# TOP2B, DNA topoisomerase 2 in Bos taurus

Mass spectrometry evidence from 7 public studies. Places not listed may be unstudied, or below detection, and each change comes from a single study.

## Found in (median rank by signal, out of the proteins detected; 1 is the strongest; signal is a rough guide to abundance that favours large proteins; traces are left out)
* granulosa cells  rank 540 of 4100 (1 study)
* arcuate nucleus  rank 630 of 4300 (1 study)
* anterior pituitary  rank 1000 of 3800 (1 study)
* rumen epithelium  rank 1100 of 3000 (1 study)
* MDBK cells  rank 1200 of 3100 (1 study)
* testis  rank 1500 of 4400 (1 study)
* MDBK cells (Bos taurus with Caprine alphaherpesvirus 1)  rank 1300 of 3100 (1 study)
* cumulus cells  rank 1100 of 2100 (1 study)